## DTX16 (Protein DETOXIFICATION 16) in Arabidopsis thaliana

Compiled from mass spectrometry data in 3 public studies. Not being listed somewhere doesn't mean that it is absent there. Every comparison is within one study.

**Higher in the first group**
snap33-1 mutant vs wild type, in 12-day-old Arabidopsis thaliana seedlings: 1.6× (n=3)

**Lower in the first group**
ciaf1-1 mutant vs wild type Col-0, in leaves of mature rosette of Arabidopsis thaliana: 1.7× (n=2)
nitrogen starvation vs control with nitrogen, in atg5 knockout, in Arabidopsis thaliana plants: 3.6× (n=4)